Arabidopsis thaliana MSRB6 (Peptide methionine sulfoxide reductase B6)

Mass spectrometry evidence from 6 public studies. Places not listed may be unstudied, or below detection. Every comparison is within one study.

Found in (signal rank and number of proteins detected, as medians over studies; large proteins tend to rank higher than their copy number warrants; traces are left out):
seedling — #2900 of 6100 (3 studies, 2300 to 3900)
seed — #4800 of 7800 (1 study)

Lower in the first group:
ciaf1-1 mutant vs wild type Col-0 [leaves of mature rosette of Arabidopsis thaliana]: 1.4× (n=2)
150 mM NaCl for 2 days vs untreated, in Col-0 [seedlings of Arabidopsis thaliana Col-0]: quantified only in Col-0 control (n=3)

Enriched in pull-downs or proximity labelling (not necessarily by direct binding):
VRN1-FLAG line #37 IP vs IP in wild type without the transgene [anti-FLAG immunoprecipitates from crosslinked nuclei of Arabidopsis thaliana seedlings]: 12× (n=2)